Title: PSENEN (Gamma-secretase subunit PEN-2), Homo sapiens

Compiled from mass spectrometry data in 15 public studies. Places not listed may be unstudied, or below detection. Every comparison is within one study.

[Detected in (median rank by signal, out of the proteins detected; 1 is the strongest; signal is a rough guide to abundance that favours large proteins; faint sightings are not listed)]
  SK-N-BE(2) cells  #1600 of 7600 (1 study)
  jejunal enteroids  #1600 of 6700 (1 study)
  hepatic stellate cells  #2500 of 6400 (1 study)
  liver sinusoidal endothelial cells  #3800 of 6800 (1 study)
  AGS cells  #3400 of 5200 (2 studies, 3300 to 3600)
  HT-1080 cells  #4200 of 6900 (2 studies, 2800 to 5600)
  jejunal enterocytes  #4300 of 6200 (1 study)
  U2OS cells  #4600 of 6700 (1 study)
  iPSC-derived macrophages  #5700 of 9100 (1 study)
  cultured cancer cells  #5700 of 8300 (1 study)

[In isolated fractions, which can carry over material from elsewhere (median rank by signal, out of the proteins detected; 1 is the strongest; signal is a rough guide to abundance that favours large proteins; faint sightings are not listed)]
  ARPE-19 cells, early endosomes  #770 of 2600 (1 study)
  neuroblastoma xenograft, plasma membrane  #1100 of 4000 (1 study)
  NB-EBC1 cells, plasma membrane  #1500 of 5000 (1 study)
  A549 cells, late endosomes (Homo sapiens with Influenza A virus)  #1800 of 7200 (1 study)

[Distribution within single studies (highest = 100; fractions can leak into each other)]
  hepatic stellate cells 100, Kupffer cells 90, liver sinusoidal endothelial cells 39

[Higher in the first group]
  hydrogen peroxide (2 h, lysed 24 h later) vs untreated, in proliferative early-passage human IMR90 lung fibroblasts: 1.7-fold (n=3)
  basal-out suspension culture vs Matrigel culture, both in differentiation medium for 6 days, in human jejunal enteroids derived from adult stem cells: 3.6-fold (n=4)
  apical-out suspension culture vs Matrigel culture, both in differentiation medium for 6 days, in human jejunal enteroids derived from adult stem cells: 5-fold (n=4)

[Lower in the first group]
  CL1-5 cell line vs CL1-0 cell line, in membrane proteins from human lung adenocarcinoma cell lines: quantified only in CL1-0 (n=3)

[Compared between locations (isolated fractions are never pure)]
  late vs early endosomes, infected without amphotericin B, in Homo sapiens A549 cells: 7.9-fold higher (n=3)